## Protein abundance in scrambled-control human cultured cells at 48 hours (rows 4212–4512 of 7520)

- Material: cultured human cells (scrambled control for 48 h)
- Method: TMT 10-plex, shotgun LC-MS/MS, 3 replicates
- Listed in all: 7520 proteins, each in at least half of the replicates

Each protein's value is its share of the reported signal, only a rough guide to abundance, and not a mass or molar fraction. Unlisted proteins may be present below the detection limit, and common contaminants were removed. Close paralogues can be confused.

rank	symbol	accession	protein name	share (ppm)
4212	TKFC	Q3LXA3	Triokinase/FMN cyclase	11
4213	RILPL1	Q5EBL4	RILP-like protein 1	11
4214	TTC17	Q96AE7	Tetratricopeptide repeat protein 17	11
4215	PSEN2	P49810	Presenilin-2	11
4216	RAD21	O60216	Double-strand-break repair protein rad21 homolog	11
4217	GALNT5	Q7Z7M9	Polypeptide N-acetylgalactosaminyltransferase 5	11
4218	GDE1	Q9NZC3	Glycerophosphodiester phosphodiesterase 1	11
4219	JUN	P05412	Transcription factor Jun	11
4220	SYNRG	Q9UMZ2	Synergin gamma	11
4221	SLC29A1	Q99808	Equilibrative nucleoside transporter 1	11
4222	EMC6	Q9BV81	ER membrane protein complex subunit 6	11
4223	SCRN2	Q96FV2	Secernin-2	11
4224	TAX1BP3	O14907	Tax1-binding protein 3	11
4225	SUGP1	Q8IWZ8	SURP and G-patch domain-containing protein 1	11
4226	TPCN1	Q9ULQ1	Two pore channel protein 1	10
4227	ARL1	P40616	ADP-ribosylation factor-like protein 1	10
4228	RAPGEF6	Q8TEU7	Rap guanine nucleotide exchange factor 6	10
4229	GTSE1	Q9NYZ3	G2 and S phase-expressed protein 1	10
4230	RNF25	Q96BH1	E3 ubiquitin-protein ligase RNF25	10
4231	HABP4	Q5JVS0	Intracellular hyaluronan-binding protein 4	10
4232	ZNRD2	O60232	Protein ZNRD2	10
4233	NDUFAF4	Q9P032	NADH dehydrogenase [ubiquinone] 1 alpha subcomplex assembly factor 4	10
4234	DCP1A	Q9NPI6	mRNA-decapping enzyme 1A	10
4235	TATDN1	Q6P1N9	Deoxyribonuclease TATDN1	10
4236	LTN1	O94822	E3 ubiquitin-protein ligase listerin	10
4237	MRPL55	Q7Z7F7	Large ribosomal subunit protein mL55	10
4238	SPDL1	Q96EA4	Protein Spindly	10
4239	UXS1	Q8NBZ7	UDP-glucuronic acid decarboxylase 1	10
4240	DTX3L	Q8TDB6	E3 ubiquitin-protein ligase DTX3L	10
4241	UCKL1	Q9NWZ5	Uridine-cytidine kinase-like 1	10
4242	PTPRM	P28827	Receptor-type tyrosine-protein phosphatase mu	10
4243	SYNPO	Q8N3V7	Synaptopodin	10
4244	DLGAP4	Q9Y2H0	Disks large-associated protein 4	10
4245	EXTL3	O43909	Exostosin-like 3	10
4246	TMCC1	O94876	Transmembrane and coiled-coil domains protein 1	10
4247	MRPS25	P82663	Small ribosomal subunit protein mS25	10
4248	SPIN1	Q9Y657	Spindlin-1	10
4249	TRIP4	Q15650	Activating signal cointegrator 1	10
4250	ANTXR1	Q9H6X2	Anthrax toxin receptor 1	10
4251	PIK3R2	O00459	Phosphatidylinositol 3-kinase regulatory subunit beta	10
4252	NEXN	Q0ZGT2	Nexilin	10
4253	RALGAPA1	Q6GYQ0	Ral GTPase-activating protein subunit alpha-1	10
4254	PI4KA	P42356	Phosphatidylinositol 4-kinase alpha	10
4255	PNMA2	Q9UL42	Paraneoplastic antigen Ma2	10
4256	PRIM2	P49643	DNA primase large subunit	10
4257	PEF1	Q9UBV8	Peflin	10
4258	NCAPG2	Q86XI2	Condensin-2 complex subunit G2	10
4259	GCC1	Q96CN9	GRIP and coiled-coil domain-containing protein 1	10
4260	HIP1R	O75146	Huntingtin-interacting protein 1-related protein	10
4261	NAPB	Q9H115	Beta-soluble NSF attachment protein	10
4262	MNAT1	P51948	CDK-activating kinase assembly factor MAT1	10
4263	TXNRD2	Q9NNW7	Thioredoxin reductase 2, mitochondrial	10
4264	HSF1	Q00613	Heat shock factor protein 1	10
4265	CYB5A	P00167	Cytochrome b5	10
4266	POLR2K	P53803	DNA-directed RNA polymerases I, II, and III subunit RPABC4	10
4267	PLSCR3	Q9NRY6	Phospholipid scramblase 3	10
4268	URI1	O94763	Unconventional prefoldin RPB5 interactor 1	10
4269	AFF4	Q9UHB7	AF4/FMR2 family member 4	10
4270	TAP1	Q03518	Antigen peptide transporter 1	10
4271	TBC1D20	Q96BZ9	TBC1 domain family member 20	10
4272	KIF20A	O95235	Kinesin-like protein KIF20A	10
4273	GOLGA1	Q92805	Golgin subfamily A member 1	10
4274	ELMOD2	Q8IZ81	ELMO domain-containing protein 2	10
4275	WAC	Q9BTA9	WW domain-containing adapter protein with coiled-coil	10
4276	TMEM230	Q96A57	Transmembrane protein 230	10
4277	RAB27B	O00194	Ras-related protein Rab-27B	10
4278	MRPS28	Q9Y2Q9	Small ribosomal subunit protein bS1m	10
4279	OGFOD2	Q6N063	2-oxoglutarate and iron-dependent oxygenase domain-containing protein 2	10
4280	MCUR1	Q96AQ8	Mitochondrial calcium uniporter regulator 1	10
4281	EMC3	Q9P0I2	ER membrane protein complex subunit 3	10
4282	UBE2T	Q9NPD8	Ubiquitin-conjugating enzyme E2 T	10
4283	SBNO2	Q9Y2G9	Protein strawberry notch homolog 2	10
4284	CRELD2	Q6UXH1	Protein disulfide isomerase CRELD2	10
4285	ATP5MF	P56134	ATP synthase F(0) complex subunit f, mitochondrial	10
4286	C2CD2L	O14523	Phospholipid transfer protein C2CD2L	10
4287	TRAFD1	O14545	TRAF-type zinc finger domain-containing protein 1	10
4288	SVIP	Q8NHG7	Small VCP/p97-interacting protein	10
4289	WDR48	Q8TAF3	WD repeat-containing protein 48	10
4290	ERAL1	O75616	GTPase Era, mitochondrial	10
4291	SCO2	O43819	Protein SCO2 homolog, mitochondrial	10
4292	JMJD1C	Q15652	Probable JmjC domain-containing histone demethylation protein 2C	10
4293	NUDCD3	Q8IVD9	NudC domain-containing protein 3	10
4294	NDUFAF1	Q9Y375	Complex I intermediate-associated protein 30, mitochondrial	10
4295	CARMIL1	Q5VZK9	F-actin-uncapping protein LRRC16A	10
4296	UBE2G1	P62253	Ubiquitin-conjugating enzyme E2 G1	10
4297	RNASEH2A	O75792	Ribonuclease H2 subunit A	10
4298	PMAIP1	Q13794	Phorbol-12-myristate-13-acetate-induced protein 1	10
4299	BCAR3	O75815	Breast cancer anti-estrogen resistance protein 3	10
4300	PEX11B	O96011	Peroxisomal membrane protein 11B	10
4301	ZNF330	Q9Y3S2	Zinc finger protein 330	10
4302	ME3	Q16798	NADP-dependent malic enzyme, mitochondrial	9.9
4303	SLC25A29	Q8N8R3	Mitochondrial basic amino acids transporter	9.9
4304	ZNF579	Q8NAF0	Zinc finger protein 579	9.9
4305	GALNT1	Q10472	Polypeptide N-acetylgalactosaminyltransferase 1	9.9
4306	PLEKHA7	Q6IQ23	Pleckstrin homology domain-containing family A member 7	9.9
4307	RCOR1	Q9UKL0	REST corepressor 1	9.9
4308	MRPS34	P82930	Small ribosomal subunit protein mS34	9.9
4309	TCEAL3	Q969E4	Transcription elongation factor A protein-like 3	9.9
4310	GCLC	P48506	Glutamate--cysteine ligase catalytic subunit	9.9
4311	MSRA	Q9UJ68	Mitochondrial peptide methionine sulfoxide reductase	9.9
4312	MIB1	Q86YT6	E3 ubiquitin-protein ligase MIB1	9.9
4313	RXRB	P28702	Retinoic acid receptor RXR-beta	9.9
4314	MRPS18B	Q9Y676	Small ribosomal subunit protein mS40	9.8
4315	SYNE3	Q6ZMZ3	Nesprin-3	9.8
4316	TIGAR	Q9NQ88	Fructose-2,6-bisphosphatase TIGAR	9.8
4317	SURF1	Q15526	Surfeit locus protein 1	9.8
4318	UBE2S	Q16763	Ubiquitin-conjugating enzyme E2 S	9.8
4319	RIOK1	Q9BRS2	Serine/threonine-protein kinase RIO1	9.8
4320	TARS2	Q9BW92	Threonine--tRNA ligase, mitochondrial	9.8
4321	CREB1	P16220	Cyclic AMP-responsive element-binding protein 1	9.8
4322	PARG	Q86W56	Poly(ADP-ribose) glycohydrolase	9.8
4323	PKP3	Q9Y446	Plakophilin-3	9.8
4324	THBD	P07204	Thrombomodulin	9.8
4325	RCOR3	Q9P2K3	REST corepressor 3	9.8
4326	INTS1	Q8N201	Integrator complex subunit 1	9.7
4327	NXT2	Q9NPJ8	NTF2-related export protein 2	9.7
4328	PRKRA	O75569	Interferon-inducible double-stranded RNA-dependent protein kinase activator A	9.7
4329	MAFF	Q9ULX9	Transcription factor MafF	9.7
4330	SETX	Q7Z333	Probable helicase senataxin	9.7
4331	NDUFB4	O95168	NADH dehydrogenase [ubiquinone] 1 beta subcomplex subunit 4	9.6
4332	TIMM21	Q9BVV7	Mitochondrial import inner membrane translocase subunit Tim21	9.6
4333	KIAA0319L	Q8IZA0	Dyslexia-associated protein KIAA0319-like protein	9.6
4334	CDIPT	O14735	CDP-diacylglycerol--inositol 3-phosphatidyltransferase	9.6
4335	MRPL10	Q7Z7H8	Large ribosomal subunit protein uL10m	9.6
4336	RBIS	Q8N0T1	Ribosomal biogenesis factor	9.6
4337	ATRX	P46100	Transcriptional regulator ATRX	9.6
4338	SLC33A1	O00400	Acetyl-coenzyme A transporter 1	9.6
4339	SRBD1	Q8N5C6	S1 RNA-binding domain-containing protein 1	9.6
4340	DIS3L2	Q8IYB7	DIS3-like exonuclease 2	9.6
4341	HYPK	Q9NX55	Huntingtin-interacting protein K	9.6
4342	NDFIP1	Q9BT67	NEDD4 family-interacting protein 1	9.6
4343	SEC14L2	O76054	SEC14-like protein 2	9.6
4344	RWDD4	Q6NW29	RWD domain-containing protein 4	9.5
4345	SNX30	Q5VWJ9	Sorting nexin-30	9.5
4346	PIK3CA	P42336	Phosphatidylinositol 4,5-bisphosphate 3-kinase catalytic subunit alpha isoform	9.5
4347	MFSD10	Q14728	Major facilitator superfamily domain-containing protein 10	9.5
4348	JAGN1	Q8N5M9	Protein jagunal homolog 1	9.5
4349	TRAPPC1	Q9Y5R8	Trafficking protein particle complex subunit 1	9.5
4350	PLPP3	O14495	Phospholipid phosphatase 3	9.5
4351	LMCD1	Q9NZU5	LIM and cysteine-rich domains protein 1	9.5
4352	HAUS6	Q7Z4H7	HAUS augmin-like complex subunit 6	9.5
4353	BNIP3	Q12983	BCL2/adenovirus E1B 19 kDa protein-interacting protein 3	9.5
4354	ARMH3	Q5T2E6	Armadillo-like helical domain-containing protein 3	9.5
4355	RABEP2	Q9H5N1	Rab GTPase-binding effector protein 2	9.5
4356	LTV1	Q96GA3	Protein LTV1 homolog	9.4
4357	YAP1	P46937	Transcriptional coactivator YAP1	9.4
4358	SIRT1	Q96EB6	NAD-dependent protein deacetylase sirtuin-1	9.4
4359	POFUT2	Q9Y2G5	GDP-fucose protein O-fucosyltransferase 2	9.4
4360	DEGS1	O15121	Sphingolipid delta(4)-desaturase DES1	9.4
4361	SCML2	Q9UQR0	Sex comb on midleg-like protein 2	9.4
4362	URB1	O60287	Nucleolar pre-ribosomal-associated protein 1	9.4
4363	MTMR14	Q8NCE2	Phosphatidylinositol-3,5-bisphosphate 3-phosphatase MTMR14	9.4
4364	EAPP	Q56P03	E2F-associated phosphoprotein	9.4
4365	GOLT1B	Q9Y3E0	Vesicle transport protein GOT1B	9.4
4366	DUS3L	Q96G46	tRNA-dihydrouridine(47) synthase [NAD(P)(+)]-like	9.4
4367	NTPCR	Q9BSD7	Cancer-related nucleoside-triphosphatase	9.4
4368	SEMA3A	Q14563	Semaphorin-3A	9.4
4369	CMIP	Q8IY22	C-Maf-inducing protein	9.4
4370	COPS7A	Q9UBW8	COP9 signalosome complex subunit 7a	9.4
4371	ITPK1	Q13572	Inositol-tetrakisphosphate 1-kinase	9.3
4372	MORC3	Q14149	MORC family CW-type zinc finger protein 3	9.3
4373	PARP2	Q9UGN5	Poly [ADP-ribose] polymerase 2	9.3
4374	GPN1	Q9HCN4	GPN-loop GTPase 1	9.3
4375	SYNJ2BP	P57105	Synaptojanin-2-binding protein	9.3
4376	ACSF2	Q96CM8	Medium-chain acyl-CoA ligase ACSF2, mitochondrial	9.3
4377	TXN2	Q99757	Thioredoxin, mitochondrial	9.3
4378	UBE2L6	O14933	Ubiquitin/ISG15-conjugating enzyme E2 L6	9.3
4379	TPRG1L	Q5T0D9	Tumor protein p63-regulated gene 1-like protein	9.3
4380	ABHD17B	Q5VST6	Alpha/beta hydrolase domain-containing protein 17B	9.3
4381	SF3B5	Q9BWJ5	Splicing factor 3B subunit 5	9.3
4382	MRPS24	Q96EL2	Small ribosomal subunit protein uS3m	9.3
4383	UHRF1	Q96T88	E3 ubiquitin-protein ligase UHRF1	9.3
4384	NKAP	Q8N5F7	NF-kappa-B-activating protein	9.3
4385	CST3	P01034	Cystatin-C	9.3
4386	RNF10	Q8N5U6	E3 ubiquitin-protein ligase RNF10	9.2
4387	PAXX	Q9BUH6	Protein PAXX	9.2
4388	DAXX	Q9UER7	Death domain-associated protein 6	9.2
4389	HEATR3	Q7Z4Q2	HEAT repeat-containing protein 3	9.2
4390	MAP3K7	O43318	Mitogen-activated protein kinase kinase kinase 7	9.2
4391	MRPL14	Q6P1L8	Large ribosomal subunit protein uL14m	9.2
4392	CFDP1	Q9UEE9	Craniofacial development protein 1	9.2
4393	MDC1	Q14676	Mediator of DNA damage checkpoint protein 1	9.2
4394	MYD88	Q99836	Myeloid differentiation primary response protein MyD88	9.2
4395	MRPS14	O60783	Small ribosomal subunit protein uS14m	9.2
4396	HACL1	Q9UJ83	2-hydroxyacyl-CoA lyase 1	9.2
4397	PTMS	P20962	Parathymosin	9.2
4398	SMC5	Q8IY18	Structural maintenance of chromosomes protein 5	9.2
4399	CEP97	Q8IW35	Centrosomal protein of 97 kDa	9.2
4400	CTSS	P25774	Cathepsin S	9.2
4401	ROR1	Q01973	Inactive tyrosine-protein kinase transmembrane receptor ROR1	9.1
4402	CNOT9	Q92600	CCR4-NOT transcription complex subunit 9	9.1
4403	POLD2	P49005	DNA polymerase delta subunit 2	9.1
4404	PANK1	Q8TE04	Pantothenate kinase 1	9.1
4405	NXT1	Q9UKK6	NTF2-related export protein 1	9.1
4406	EIF4E2	O60573	Eukaryotic translation initiation factor 4E type 2	9.1
4407	PTP4A2	Q12974	Protein tyrosine phosphatase type IVA 2	9.1
4408	MAIP1	Q8WWC4	m-AAA protease-interacting protein 1, mitochondrial	9.1
4409	SPRYD7	Q5W111	SPRY domain-containing protein 7	9.1
4410	LIMD1	Q9UGP4	LIM domain-containing protein 1	9
4411	STARD3	Q14849	StAR-related lipid transfer protein 3	9
4412	RCL1	Q9Y2P8	RNA 3'-terminal phosphate cyclase-like protein	9
4413	MRPL34	Q9BQ48	Large ribosomal subunit protein bL34m	9
4414	SLC35F2	Q8IXU6	Solute carrier family 35 member F2	9
4415	FRMD6	Q96NE9	FERM domain-containing protein 6	9
4416	TIMM29	Q9BSF4	Mitochondrial import inner membrane translocase subunit Tim29	9
4417	DKK1	O94907	Dickkopf-related protein 1	9
4418	NUSAP1	Q9BXS6	Nucleolar and spindle-associated protein 1	9
4419	PSMB9	P28065	Proteasome subunit beta type-9	9
4420	AGTRAP	Q6RW13	Type-1 angiotensin II receptor-associated protein	9
4421	CHD9	Q3L8U1	Chromodomain-helicase-DNA-binding protein 9	9
4422	LNPK	Q9C0E8	Endoplasmic reticulum junction formation protein lunapark	9
4423	VPS16	Q9H269	Vacuolar protein sorting-associated protein 16 homolog	9
4424	CENPE	Q02224	Centromere-associated protein E	9
4425	PVR	P15151	Poliovirus receptor	9
4426	CDC123	O75794	Translation initiation factor eIF2 assembly protein	9
4427	PKP4	Q99569	Plakophilin-4	9
4428	RHBDF2	Q6PJF5	Inactive rhomboid protein 2	9
4429	GPATCH11	Q8N954	G patch domain-containing protein 11	9
4430	WBP4	O75554	WW domain-binding protein 4	8.9
4431	RRAGD	Q9NQL2	Ras-related GTP-binding protein D	8.9
4432	ASPM	Q8IZT6	Abnormal spindle-like microcephaly-associated protein	8.9
4433	MRPL30	Q8TCC3	Large ribosomal subunit protein uL30m	8.9
4434	SCYL2	Q6P3W7	SCY1-like protein 2	8.9
4435	ABCC5	O15440	ATP-binding cassette sub-family C member 5	8.9
4436	CTDP1	Q9Y5B0	RNA polymerase II subunit A C-terminal domain phosphatase	8.9
4437	DDX49	Q9Y6V7	Probable ATP-dependent RNA helicase DDX49	8.9
4438	DNAJB2	P25686	DnaJ homolog subfamily B member 2	8.9
4439	KDM3A	Q9Y4C1	Lysine-specific demethylase 3A	8.9
4440	DAB2IP	Q5VWQ8	Disabled homolog 2-interacting protein	8.9
4441	SFSWAP	Q12872	Splicing factor, suppressor of white-apricot homolog	8.9
4442	ACSS3	Q9H6R3	Acyl-CoA synthetase short-chain family member 3, mitochondrial	8.9
4443	VPS39	Q96JC1	Vam6/Vps39-like protein	8.8
4444	MOB2	Q70IA6	MOB kinase activator 2	8.8
4445	ATP11B	Q9Y2G3	Phospholipid-transporting ATPase IF	8.8
4446	NUP210	Q8TEM1	Nuclear pore membrane glycoprotein 210	8.8
4447	RABGEF1	Q9UJ41	Rab5 GDP/GTP exchange factor	8.8
4448	TAOK2	Q9UL54	Serine/threonine-protein kinase TAO2	8.8
4449	METTL16	Q86W50	RNA N(6)-adenosine-methyltransferase METTL16	8.8
4450	TMEM163	Q8TC26	Transmembrane protein 163	8.8
4451	TMEM256	Q8N2U0	Transmembrane protein 256	8.8
4452	ATAD2B	Q9ULI0	ATPase family AAA domain-containing protein 2B	8.8
4453	DOCK10	Q96BY6	Dedicator of cytokinesis protein 10	8.7
4454	HCFC2	Q9Y5Z7	Host cell factor 2	8.7
4455	MAFG	O15525	Transcription factor MafG	8.7
4456	L2HGDH	Q9H9P8	L-2-hydroxyglutarate dehydrogenase, mitochondrial	8.7
4457	ARK2N	Q96B23	Protein ARK2N	8.7
4458	EGLN1	Q9GZT9	Egl nine homolog 1	8.7
4459	MTRR	Q9UBK8	Methionine synthase reductase	8.7
4460	ANKLE2	Q86XL3	Ankyrin repeat and LEM domain-containing protein 2	8.7
4461	MRPL50	Q8N5N7	Large ribosomal subunit protein mL50	8.7
4462	CWC27	Q6UX04	Spliceosome-associated protein CWC27 homolog	8.7
4463	LAPTM4B	Q86VI4	Lysosomal-associated transmembrane protein 4B	8.7
4464	ZFPL1	O95159	Zinc finger protein-like 1	8.7
4465	ZNF706	Q9Y5V0	Zinc finger protein 706	8.7
4466	LARS2	Q15031	Leucine--tRNA ligase, mitochondrial	8.7
4467	YIF1B	Q5BJH7	Protein YIF1B	8.7
4468	SELENBP1	Q13228	Methanethiol oxidase	8.6
4469	SYDE1	Q6ZW31	Rho GTPase-activating protein SYDE1	8.6
4470	NCAPD3	P42695	Condensin-2 complex subunit D3	8.6
4471	GTF2A1	P52655	Transcription initiation factor IIA subunit 1	8.6
4472	ACTR8	Q9H981	Actin-related protein 8	8.6
4473	FSTL1	Q12841	Follistatin-related protein 1	8.6
4474	GPX1	P07203	Glutathione peroxidase 1	8.6
4475	STRIP1	Q5VSL9	Striatin-interacting protein 1	8.6
4476	LAMTOR4	Q0VGL1	Ragulator complex protein LAMTOR4	8.6
4477	EAF1	Q96JC9	ELL-associated factor 1	8.6
4478	SPOUT1	Q5T280	28S rRNA (uridine-N(3))-methyltransferase	8.6
4479	ARHGEF17	Q96PE2	Rho guanine nucleotide exchange factor 17	8.6
4480	ORC3	Q9UBD5	Origin recognition complex subunit 3	8.6
4481	ATR	Q13535	Serine/threonine-protein kinase ATR	8.6
4482	NCK1	P16333	SH2/SH3 adapter protein NCK1	8.6
4483	MICB	Q29980	MHC class I polypeptide-related sequence B	8.5
4484	NANP	Q8TBE9	N-acylneuraminate-9-phosphatase	8.5
4485	TSC1	Q92574	Hamartin	8.5
4486	IRAK4	Q9NWZ3	Interleukin-1 receptor-associated kinase 4	8.5
4487	SNAP91	O60641	Clathrin coat assembly protein AP180	8.5
4488	GIGYF1	O75420	GRB10-interacting GYF protein 1	8.5
4489	COASY	Q13057	Bifunctional coenzyme A synthase	8.5
4490	DHX33	Q9H6R0	ATP-dependent RNA helicase DHX33	8.5
4491	MYH16	Q9H6N6	Putative uncharacterized protein MYH16	8.5
4492	FAM111B	Q6SJ93	Serine protease FAM111B	8.5
4493	PARN	O95453	Poly(A)-specific ribonuclease PARN	8.5
4494	GALNT4	Q8N4A0	Polypeptide N-acetylgalactosaminyltransferase 4	8.5
4495	CPVL	Q9H3G5	Probable serine carboxypeptidase CPVL	8.5
4496	KCTD12	Q96CX2	BTB/POZ domain-containing protein KCTD12	8.5
4497	SCFD2	Q8WU76	Sec1 family domain-containing protein 2	8.5
4498	PPP1R21	Q6ZMI0	Protein phosphatase 1 regulatory subunit 21	8.5
4499	BSDC1	Q9NW68	BSD domain-containing protein 1	8.4
4500	MTO1	Q9Y2Z2	5-taurinomethyluridine-[tRNA] synthase subunit MTO1, mitochondrial	8.4
4501	REL	Q04864	Proto-oncogene c-Rel	8.4
4502	CCDC85B	Q15834	Coiled-coil domain-containing protein 85B	8.4
4503	UBR1	Q8IWV7	E3 ubiquitin-protein ligase UBR1	8.4
4504	DLG5	Q8TDM6	Disks large homolog 5	8.4
4505	C1D	Q13901	Nuclear nucleic acid-binding protein C1D	8.4
4506	STAMBPL1	Q96FJ0	AMSH-like protease	8.4
4507	DUSP4	Q13115	Dual specificity protein phosphatase 4	8.4
4508	PLBD2	Q8NHP8	Putative phospholipase B-like 2	8.4
4509	MEMO1	Q9Y316	Protein MEMO1	8.4
4510	POLE	Q07864	DNA polymerase epsilon catalytic subunit A	8.4
4511	NSD2	O96028	Histone-lysine N-methyltransferase NSD2	8.4
4512	NDUFA7	O95182	NADH dehydrogenase [ubiquinone] 1 alpha subcomplex subunit 7	8.4